CHLRE_06g256250v5 – Maintenance of Photosystem II under High light 2 C-terminal domain-containing protein in Chlamydomonas reinhardtii

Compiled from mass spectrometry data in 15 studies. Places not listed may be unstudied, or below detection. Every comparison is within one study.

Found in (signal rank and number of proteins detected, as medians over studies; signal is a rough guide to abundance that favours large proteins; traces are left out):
cultured cells — no. 370 of 2600 (12 studies, middle half 220 to 440)

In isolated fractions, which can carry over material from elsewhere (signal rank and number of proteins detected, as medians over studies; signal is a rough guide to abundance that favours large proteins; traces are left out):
cultured cells, thylakoid membranes — no. 110 of 1300 (1 study)
thylakoids, BN-PAGE gel region — no. 110 of 820 (1 study)
cultured cells, thylakoids — no. 250 of 2200 (1 study)